PA14_21960 (Putative ABC transporter, periplasmic substrate-binding protein), Pseudomonas aeruginosa [A0A0H2ZDS6]

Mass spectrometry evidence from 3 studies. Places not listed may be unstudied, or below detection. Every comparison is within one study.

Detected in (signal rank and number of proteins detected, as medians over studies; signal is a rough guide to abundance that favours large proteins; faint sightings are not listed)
- pellicle biofilm — #120 of 1800 (1 study)

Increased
- SsoPox W263I plus GcL lactonases vs inactive SsoPox 5A8, in Pseudomonas aeruginosa PA14 cultures: 1.7× (n=4)

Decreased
- nutrient-replete growth vs 48 h nitrogen starvation, in Pseudomonas aeruginosa UCBPP-PA14 cells in MOPS minimal medium: 11× (n=4)